**Proteus mirabilis atpB (ATP synthase subunit a)**

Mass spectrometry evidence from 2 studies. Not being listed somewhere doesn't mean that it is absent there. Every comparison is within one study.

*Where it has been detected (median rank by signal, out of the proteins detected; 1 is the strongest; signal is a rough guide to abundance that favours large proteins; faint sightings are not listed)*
biofilm (Proteus mirabilis with Enterococcus faecalis) — rank 780 of 5000 (1 study)
biofilm (Proteus mirabilis with Escherichia coli) — rank 810 of 5300 (1 study)
cultured cells — rank 670 of 1700 (1 study)
biofilm (Proteus mirabilis with Escherichia coli with Enterococcus faecalis) — rank 1300 of 5700 (1 study)